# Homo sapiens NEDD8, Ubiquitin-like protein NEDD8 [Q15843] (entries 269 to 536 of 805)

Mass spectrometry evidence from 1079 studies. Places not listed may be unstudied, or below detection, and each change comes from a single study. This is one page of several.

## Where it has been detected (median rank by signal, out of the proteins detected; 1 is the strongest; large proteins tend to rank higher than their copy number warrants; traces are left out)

* occipital cortex — rank 1000 of 3800 (1 study)
* skin fibroblasts — rank 1100 of 4400 (7 studies, 980 to 5300)
* skull — rank 1200 of 5100 (1 study)
* EBC-1 cells — rank 1200 of 5000 (2 studies, 330 to 2000)
* H1944 cells — rank 860 of 2700 (1 study)
* 786-O cells — rank 780 of 2200 (1 study)
* DU145 cells — rank 1300 of 6200 (2 studies, 740 to 1900)
* pericytes (Homo sapiens with Human immunodeficiency virus 1 with Severe acute respiratory syndrome coronavirus 2) — rank 1400 of 6500 (1 study)
* breast tumor — rank 1100 of 4100 (3 studies, 610 to 2300)
* adipose-derived stem cells — rank 940 of 3100 (1 study)
* white matter — rank 940 of 3100 (4 studies, 640 to 3000)
* OV231 cells — rank 1400 of 7200 (1 study)
* RCC4 cells — rank 1400 of 6300 (1 study)
* pancreas — rank 1300 of 6200 (3 studies, 740 to 2600)
* SNU-387 cells — rank 1400 of 6300 (2 studies, 420 to 2300)
* OMM2.5 cells — rank 1000 of 3400 (1 study)
* PC-3 cells — rank 1400 of 6400 (7 studies, 160 to 1600)
* cerebral organoids — rank 1400 of 6500 (6 studies, 610 to 3600)
* transplanted colon organoids — rank 1200 of 4700 (1 study)
* H1299 cells — rank 1500 of 7300 (3 studies, 480 to 2300)
* seminal vesicle — rank 740 of 1800 (1 study)
* iPSC-derived astrocytes — rank 1400 of 6900 (3 studies, 970 to 1700)
* HAP1 cells — rank 1500 of 7000 (11 studies, middle half 1200 to 2000)
* THP-1 cells (Homo sapiens with Mycobacterium marinum) — rank 960 of 3100 (1 study)
* medulloblastoma — rank 1500 of 7700 (2 studies, 800 to 2300)
* lens — rank 550 of 980 (1 study)
* iPSC-derived neural cells — rank 1600 of 8300 (1 study)
* conventional CD4+ T cells — rank 950 of 3000 (1 study)
* kidney cortex — rank 1400 of 6200 (1 study)
* A549 cells (Homo sapiens with Severe acute respiratory syndrome coronavirus 2) — rank 1100 of 4100 (4 studies, 900 to 1600)
* induced regulatory T cells — rank 1000 of 3500 (1 study)
* H9 embryonic stem cells — rank 1200 of 4600 (1 study)
* SK-OV-3 cells — rank 1200 of 4800 (3 studies, 980 to 2800)
* heart — rank 930 of 2800 (5 studies, 760 to 1400)
* cerebellum — rank 1100 of 3800 (3 studies, 950 to 2100)
* brainstem organoids — rank 970 of 3000 (1 study)
* MIA PaCa-2 cells — rank 1300 of 5100 (11 studies, middle half 980 to 1700)
* activated CD4+ T cells — rank 1000 of 3400 (1 study)
* Capan-2 cells — rank 840 of 2200 (1 study)
* placenta — rank 800 of 2000 (2 studies, 770 to 820)
* visceral adipose tissue — rank 710 of 1600 (1 study)
* THP-1 macrophages — rank 1100 of 4000 (8 studies, middle half 920 to 1300)
* stem cell-derived cerebral organoids — rank 1300 of 5600 (1 study)
* motor cortex — rank 990 of 3000 (1 study)
* hepatic progenitor cells — rank 1000 of 3400 (1 study)
* peripheral blood AML blasts — rank 1300 of 5500 (1 study)
* dorsolateral prefrontal cortex — rank 960 of 2800 (1 study)
* pluripotent stem cells — rank 1400 of 5600 (1 study)
* monocytes — rank 980 of 2900 (4 studies, 780 to 1900)
* bronchial epithelial cells (Homo sapiens with Severe acute respiratory syndrome coronavirus 2) — rank 1300 of 5400 (1 study)
* air-liquid interface bronchial epithelial cultures (Homo sapiens with Rhinovirus C) — rank 800 of 1900 (1 study)
* skin-derived mast cells — rank 1200 of 4100 (1 study)
* amnion — rank 850 of 2100 (1 study)
* iPSC-derived neuronal cells — rank 1600 of 7600 (1 study)
* trophectoderm-like cells — rank 1700 of 8600 (1 study)
* WM239A cells — rank 1600 of 7200 (1 study)
* blood platelets — rank 1100 of 3200 (3 studies, 840 to 1400)
* CD8+ CAR-T cells — rank 1500 of 6400 (1 study)
* cerebellar cortex — rank 630 of 1100 (2 studies, 360 to 890)
* SK-N-SH cells — rank 1100 of 3300 (1 study)
* glomeruli — rank 1200 of 3800 (2 studies, 1100 to 1200)
* tumor-associated macrophages — rank 1300 of 4700 (2 studies, 1000 to 1500)
* colorectal adenoma — rank 1500 of 6300 (2 studies, 1100 to 1800)
* HFF-1 cells (Homo sapiens with Monkeypox virus) — rank 1000 of 3000 (1 study)
* SCaBER cells — rank 1400 of 5400 (1 study)
* CD3+ T cells — rank 1000 of 3100 (1 study)
* skeletal muscle — rank 950 of 2600 (10 studies, middle half 740 to 1100)
* SK-N-SH cells (Homo sapiens with Severe acute respiratory syndrome coronavirus 2) — rank 1300 of 4600 (1 study)
* duodenum — rank 720 of 1500 (1 study)
* MOLM-13 cells — rank 1600 of 7600 (2 studies, 440 to 2800)
* HMC3 cells — rank 1700 of 8100 (2 studies, 970 to 2400)
* iPSC-derived macrophages — rank 1300 of 4500 (4 studies, 520 to 1700)
* esophagus — rank 1300 of 4600 (4 studies, 880 to 2000)
* keratinocytes — rank 1200 of 4100 (6 studies, 170 to 1600)
* HPDE cells — rank 960 of 2500 (1 study)
* HPAF-II cells — rank 990 of 2700 (1 study)
* iPS cells — rank 1200 of 3800 (4 studies, 600 to 1900)
* MCF7 and T47D cells — rank 1600 of 7400 (1 study)
* RD cells — rank 1700 of 7700 (2 studies, 410 to 3000)
* 293T cells — rank 1400 of 5400 (2 studies, 1000 to 1800)
* prostate — rank 970 of 2500 (3 studies, 530 to 1700)
* red blood cells — rank 540 of 800 (2 studies, 500 to 580)
* low-density neutrophils — rank 1100 of 3200 (1 study)
* HD-MB03 cells — rank 1300 of 4300 (2 studies, 490 to 2100)
* 293T cells (Homo sapiens with Severe acute respiratory syndrome coronavirus 2) — rank 1700 of 7600 (1 study)
* colon submucosa/wall — rank 1100 of 3000 (1 study)
* chronic lymphocytic leukemia cells — rank 1200 of 3600 (2 studies, 1000 to 1300)
* gingival crevicular fluid — rank 580 of 880 (1 study)
* CD8+ T cell clones — rank 1000 of 2800 (1 study)
* K562 cells — rank 1500 of 6200 (17 studies, middle half 860 to 2200)
* CD34+ hematopoietic stem/progenitor cells — rank 1600 of 7000 (1 study)
* U1 cells (Homo sapiens with Human immunodeficiency virus 1) — rank 1600 of 6400 (1 study)
* foreskin fibroblasts — rank 1100 of 3000 (3 studies, 500 to 1500)
* SU.86.86 cells — rank 1800 of 7900 (1 study)
* SK-N-SH cells (Homo sapiens with West Nile virus) — rank 1100 of 3200 (1 study)
* bone marrow reticulocytes — rank 830 of 1700 (1 study)
* regulatory T cells — rank 1100 of 3100 (1 study)
* fibroblasts (Homo sapiens with human cytomegalovirus) — rank 1600 of 6600 (1 study)
* BT-20 cells — rank 1300 of 4000 (1 study)
* NCI-H838 cells — rank 1100 of 3100 (1 study)
* oocytes — rank 880 of 1900 (1 study)
* A549-ACE2 cells — rank 1500 of 5700 (3 studies, 960 to 1800)
* meningioma — rank 940 of 2100 (1 study)
* GAMG cells — rank 1700 of 6600 (1 study)
* DAOY cells — rank 1600 of 5900 (2 studies, 150 to 3000)
* carotid artery — rank 950 of 2200 (1 study)
* HCT116 cells — rank 1500 of 5600 (22 studies, middle half 1100 to 2000)
* Flp-In T-REx 293 cells — rank 1900 of 8300 (1 study)
* A549 cells (Homo sapiens with Human adenovirus C serotype 5) — rank 1500 of 5600 (1 study)
* HPAC cells — rank 1000 of 2400 (3 studies, 780 to 2800)
* CFPAC-1 cells — rank 960 of 2200 (2 studies, 880 to 1000)
* RPTEC/TERT1 cells — rank 1300 of 4000 (1 study)
* A549-ACE2 cells (Homo sapiens with Severe acute respiratory syndrome coronavirus 2) — rank 1600 of 5700 (3 studies, 870 to 1800)
* MDA-MB-231 cells — rank 1300 of 4100 (32 studies, middle half 830 to 2000)
* coronary artery smooth muscle cells — rank 1300 of 3800 (1 study)
* thyroid — rank 970 of 2200 (1 study)
* NCI-H292 cells — rank 940 of 2000 (1 study)
* SK-HEP-1 cells — rank 1300 of 3600 (1 study)
* liver metastasis — rank 1800 of 7000 (1 study)
* fibroblasts (Homo sapiens with Murine respirovirus) — rank 1800 of 7300 (1 study)
* bronchial epithelial cells (Homo sapiens with Severe acute respiratory syndrome-related coronavirus) — rank 1500 of 5400 (1 study)
* H1792 cells — rank 1100 of 2900 (1 study)
* breast — rank 1400 of 4200 (2 studies, 1200 to 1500)
* HFF-1 cells — rank 1400 of 4700 (4 studies, 920 to 3000)
* thyroid gland — rank 1400 of 4100 (2 studies, 1300 to 1400)
* NCI-H1650 cells — rank 1200 of 3300 (1 study)
* SCC61 cells — rank 1200 of 3300 (1 study)
* MM.1S cells — rank 1600 of 5400 (7 studies, 350 to 2800)
* 3D intestinal model (Homo sapiens with Entamoeba histolytica) — rank 760 of 1200 (1 study)
* embryonic stem cells — rank 1700 of 6000 (6 studies, 1300 to 3000)
* Caki-1 cells — rank 900 of 1700 (2 studies, 850 to 940)
* peripheral blood leukemia cells — rank 1600 of 5600 (3 studies, 1500 to 2500)
* RT-112 cells — rank 1100 of 2600 (2 studies, 460 to 1700)
* cancer-associated fibroblasts — rank 1800 of 6700 (2 studies, 1700 to 1900)
* RKO cells — rank 1400 of 4200 (7 studies, 810 to 2900)
* Tig120 fibroblasts — rank 1300 of 3500 (1 study)
* cytotrophoblast progenitor cells — rank 1200 of 2900 (1 study)
* iPSC-derived podocytes — rank 1300 of 3400 (1 study)
* 1BR3-hTERT cells — rank 1900 of 7400 (1 study)
* IMR-90 cells — rank 2000 of 8500 (1 study)
* tonsil — rank 1300 of 3600 (2 studies, 500 to 2100)
* Huh7 cells — rank 1900 of 7300 (8 studies, middle half 620 to 2300)
* UPMM3 cells — rank 1200 of 3200 (1 study)
* HaCaT cells — rank 940 of 1900 (7 studies, 430 to 2100)
* hepatocyte-like cells — rank 1300 of 3300 (1 study)
* placenta barrier model — rank 1800 of 7000 (1 study)
* H292 cells — rank 900 of 1700 (1 study)
* 3D intestinal model — rank 720 of 1100 (1 study)
* SK-N-SH cells (Homo sapiens with Japanese encephalitis virus) — rank 1300 of 3200 (1 study)
* neural stem cells — rank 2000 of 8400 (2 studies, 1500 to 2600)
* blood neutrophils — rank 1400 of 4000 (7 studies, 410 to 2100)
* AC16 cells (Homo sapiens with Severe acute respiratory syndrome coronavirus 2) — rank 1500 of 4400 (1 study)
* PEO1 cells — rank 1800 of 6300 (1 study)
* OCI-AML2 cells — rank 1600 of 5200 (2 studies, 1100 to 2100)
* valve interstitial cells — rank 2000 of 7600 (1 study)
* tear fluid — rank 1200 of 3100 (4 studies, 500 to 1800)
* SUIT-2 cells — rank 1100 of 2300 (2 studies, 1000 to 1100)
* epithelial cells — rank 1200 of 2900 (1 study)
* midbrain organoids — rank 1100 of 2500 (1 study)
* CHLA-266 cells — rank 1200 of 2700 (1 study)
* Ishikawa cells — rank 1700 of 5400 (2 studies, 1400 to 1900)
* skeletal muscle fibers — rank 1000 of 2000 (4 studies, 600 to 1300)
* circulating osteoprogenitor cells — rank 1200 of 2900 (1 study)
* DLD-1 cells — rank 1400 of 3800 (7 studies, 790 to 2800)
* Merkel cell carcinoma xenograft tumor (Homo sapiens with Mus musculus) — rank 2400 of 11000 (1 study)
* pericytes — rank 1800 of 6500 (1 study)
* LS174T cells — rank 1800 of 6000 (1 study)
* KGN cells — rank 1600 of 4600 (2 studies, 600 to 2500)
* kidney — rank 1300 of 3300 (2 studies, 1200 to 1400)
* neuroblastoma cells — rank 1400 of 3800 (1 study)
* neural stem cell spheroids — rank 1200 of 2600 (1 study)
* colon cancer cells — rank 1800 of 6100 (1 study)
* intermediate monocytes — rank 1500 of 4100 (1 study)
* carotid atherosclerotic plaque — rank 1500 of 4400 (1 study)
* lung microvascular endothelial cells — rank 1600 of 4600 (1 study)
* U-937 cells — rank 1800 of 5800 (5 studies, 440 to 3000)
* epidermis — rank 1200 of 2600 (1 study)
* ReN-derived astrocytes — rank 1100 of 2300 (1 study)
* CD4+ T cells — rank 1500 of 4200 (5 studies, 1400 to 3200)
* hepatocyte spheroids — rank 1300 of 3200 (1 study)
* 2102Ep cells — rank 1300 of 3200 (1 study)
* HepAD38 cells — rank 1600 of 4400 (1 study)
* medulla oblongata — rank 1300 of 2900 (1 study)
* prostate tumor xenograft — rank 930 of 1500 (1 study)
* Kasumi-1 cells — rank 1700 of 5200 (2 studies, 1000 to 2500)
* Mono-Mac-6 cells — rank 1900 of 6000 (1 study)
* MO3.13 cells — rank 1200 of 2600 (2 studies, 950 to 1500)
* SIG-M5 cells — rank 1900 of 5800 (1 study)
* lymph node perfusate — rank 940 of 1500 (1 study)
* brown adipocytes — rank 1400 of 3100 (1 study)
* N/TERT keratinocytes — rank 1700 of 4700 (1 study)
* meibomian gland carcinoma cells — rank 1500 of 3800 (1 study)
* CD8+ T cells — rank 1200 of 2400 (2 studies, 920 to 1500)
* nasal epithelium ALI culture — rank 1600 of 4300 (1 study)
* femoral artery — rank 1500 of 3600 (1 study)
* sperm — rank 1700 of 5000 (4 studies, 740 to 2800)
* Caco-2 cells (Homo sapiens with Severe acute respiratory syndrome coronavirus 2) — rank 1800 of 5200 (3 studies, 1100 to 2000)
* pancreatic tumor stroma — rank 1100 of 1900 (1 study)
* Calu-3 cells (Homo sapiens with Severe acute respiratory syndrome coronavirus 2) — rank 2100 of 7400 (3 studies, 290 to 2100)
* CD4+ CAR-T cells — rank 1800 of 5100 (1 study)
* tumor pericytes — rank 1900 of 5600 (1 study)
* UM-UC-3 cells — rank 1600 of 4100 (2 studies, 1300 to 1900)
* KBM-7 cells — rank 2200 of 7500 (1 study)
* frontal lobe — rank 1400 of 3000 (1 study)
* prostate cancer cells — rank 2300 of 8400 (2 studies, 320 to 4300)
* nasal epithelium ALI culture (Homo sapiens with Severe acute respiratory syndrome coronavirus 2) — rank 1700 of 4300 (1 study)
* medulloblastoma tumor — rank 2300 of 8300 (1 study)
* UPMD2 cells — rank 1400 of 3200 (1 study)
* HCT-15 cells — rank 1900 of 5900 (2 studies, 300 to 3600)
* ovarian carcinoma — rank 1700 of 4400 (1 study)
* B cells — rank 1300 of 2400 (2 studies, 660 to 1800)
* SQ20B cells — rank 1400 of 3200 (1 study)
* Hs 766T cells — rank 1200 of 2400 (2 studies, 1100 to 1400)
* thymus — rank 1400 of 3100 (1 study)
* ChiPS4 cells — rank 1600 of 3900 (1 study)
* TEX cells — rank 2100 of 6800 (1 study)
* HFFF-TERT fibroblasts (Homo sapiens with Vaccinia virus) — rank 2200 of 6900 (2 studies, 1100 to 3200)
* neutrophils — rank 1400 of 3000 (2 studies, 1100 to 1800)
* right atrium — rank 1900 of 5200 (1 study)
* HaCaT cells (Homo sapiens with Human alphaherpesvirus 1) — rank 2000 of 5800 (1 study)
* H4 cells — rank 1900 of 5100 (1 study)
* Huh7 cells (Homo sapiens with Severe acute respiratory syndrome coronavirus 2) — rank 2000 of 5900 (2 studies, 1900 to 2100)
* Huh7 cells (Homo sapiens with SARS coronavirus) — rank 2100 of 6500 (1 study)
* HFFF-TERT fibroblasts — rank 2200 of 6900 (2 studies, 1200 to 3200)
* U2OS cells — rank 2100 of 6400 (15 studies, middle half 1400 to 2700)
* SK-N-BE(2) cells (Homo sapiens with Human alphaherpesvirus 3) — rank 2000 of 5600 (1 study)
* OCI-AML5 cells — rank 2100 of 5900 (1 study)
* dental plaque (microbial community with Homo sapiens) — rank 1300 of 2500 (1 study)
* LN-18 cells — rank 1300 of 2300 (1 study)
* diffuse intrinsic pontine glioma cells — rank 1400 of 2600 (1 study)
* peripheral blood leukocytes — rank 1700 of 4100 (1 study)
* bronchial epithelial cells — rank 2000 of 5500 (1 study)
* ME-1 cells — rank 2100 of 5800 (1 study)
* ovarian tumor — rank 2400 of 7700 (2 studies, 650 to 4100)
* granulosa cells — rank 1800 of 4200 (2 studies, 1100 to 2500)
* iPSC-derived microglia — rank 2200 of 6500 (3 studies, 1500 to 3300)
* myocardium — rank 1500 of 2800 (1 study)
* glomerulus — rank 1500 of 2900 (2 studies, 870 to 2100)
* HFFF2 cells — rank 2300 of 6700 (1 study)
* left ventricle myocardium — rank 1400 of 2700 (1 study)
* fibroblastic foci — rank 1400 of 2700 (1 study)
* 92-1 cells — rank 1500 of 2900 (1 study)
* KM12 cells — rank 2300 of 6700 (1 study)
* NB4 cells — rank 2100 of 6000 (1 study)
* lung — rank 1400 of 2600 (8 studies, middle half 1000 to 1700)
* VL-17A cells — rank 2200 of 6100 (1 study)
* adipose tissue mast cells — rank 1500 of 3000 (1 study)
* HEK293A cells — rank 1800 of 4400 (1 study)
* RS4;11 cells — rank 2100 of 5800 (1 study)
* pancreatic tumor — rank 1400 of 2500 (1 study)
* JSQ-3 cells — rank 1600 of 3300 (1 study)
* synovial membrane — rank 2300 of 7000 (1 study)
* pancreatic tumor epithelium — rank 1600 of 3200 (1 study)
* SNU-C5 cells (Homo sapiens with Escherichia coli) — rank 2700 of 9100 (1 study)
* KMS-34 cells — rank 1900 of 4700 (1 study)
* ovarian clear cell carcinoma cells — rank 2200 of 6100 (1 study)
* MDA-MB-468 cells — rank 1700 of 3600 (2 studies, 840 to 2600)
* stratum corneum — rank 1700 of 3500 (1 study)
* SW1990 cells — rank 2400 of 7000 (1 study)
* intrahepatic cholangiocarcinoma cell lines — rank 1500 of 2700 (1 study)
* urothelial tumoroids — rank 1800 of 3800 (1 study)
* MKL-1 cells (Homo sapiens with Merkel cell polyomavirus) — rank 1800 of 3900 (1 study)
* SD-1 cells — rank 2200 of 5700 (1 study)
* right ventricle myocardium — rank 1500 of 2600 (1 study)
* WPMY-1 cells — rank 1600 of 3100 (1 study)
* colon — rank 1900 of 4400 (3 studies, 620 to 2700)
* PeTa cells — rank 1700 of 3700 (1 study)
* stem cell-derived cardiomyocyte aggregates — rank 1800 of 4000 (1 study)